Protein preY, mitochondrial (Pyurf) in Rattus norvegicus [Q5U1Z8]

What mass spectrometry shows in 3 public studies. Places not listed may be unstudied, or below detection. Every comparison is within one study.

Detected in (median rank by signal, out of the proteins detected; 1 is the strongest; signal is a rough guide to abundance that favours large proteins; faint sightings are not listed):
* right ventricle | no. 2100 of 5300 (1 study)
* left ventricle | no. 2500 of 5400 (1 study)
* heart left ventricle | no. 2300 of 3400 (1 study)

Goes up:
* ZSF1 obese HFpEF vs WKY control, in liver of rats: 1.7-fold (n=5)

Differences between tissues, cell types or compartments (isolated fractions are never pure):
* left atrium vs left ventricle, in heart tissue of rats: 4.7-fold lower (n=3)
* right atrium vs right ventricle, in heart tissue of rats: 4.4-fold lower (n=3)